Oleic acid exposure in human HEK-293 cells

HEK-293 cells were incubated with 50 µM oleic acid for about a day and compared with cells given the ethanol vehicle. Oleic acid is a monounsaturated fatty acid that cells esterify into phospholipids and triglycerides, and it can displace polyunsaturated fatty acids from membranes, making them less prone to peroxidation.

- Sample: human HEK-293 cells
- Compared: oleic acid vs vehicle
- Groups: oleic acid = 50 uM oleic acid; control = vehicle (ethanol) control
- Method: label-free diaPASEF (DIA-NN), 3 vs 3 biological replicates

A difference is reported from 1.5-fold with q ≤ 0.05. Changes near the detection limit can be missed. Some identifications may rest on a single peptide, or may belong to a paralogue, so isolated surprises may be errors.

Of 9167 proteins compared, 2 were higher and 1 lower in “oleic acid” than in “control”.

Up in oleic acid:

| Gene | Protein name | Fold change |
| --- | --- | --- |
| PNPLA2 | Patatin-like phospholipase domain-containing protein 2 | 2.1× |
| PLIN2 | Perilipin-2 | 1.9× |

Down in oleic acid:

| Symbol | Description | Fold change |
| --- | --- | --- |
| SDHD | Succinate dehydrogenase [ubiquinone] cytochrome b small subunit, mitochondrial | 1.6× |

Perilipin-2, the main coat protein of cytoplasmic lipid droplets, and adipose triglyceride lipase (PNPLA2), which breaks down droplet triglyceride, both rise about twofold. This fits storage of the added fatty acid as triglyceride in lipid droplets.